rpoC2 – DNA-directed RNA polymerase subunit beta'' in Phaeodactylum tricornutum

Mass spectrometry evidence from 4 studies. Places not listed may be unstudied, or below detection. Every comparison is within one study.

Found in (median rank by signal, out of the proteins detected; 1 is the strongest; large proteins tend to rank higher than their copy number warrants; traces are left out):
• cultured cells (Phaeodactylum tricornutum with Marinobacter sp.)	#2100 of 4300 (1 study)
• cultured cells	#2000 of 3100 (4 studies, 300 to 2500)
• cultured cells (Phaeodactylum tricornutum with Rhodophyticola sp.)	#2900 of 4600 (1 study)

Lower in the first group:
• cultured Phaeodactylum tricornutum cells; nitrogen starvation (no nitrate) vs nitrogen-rich medium, 7 days: 34× (n=3)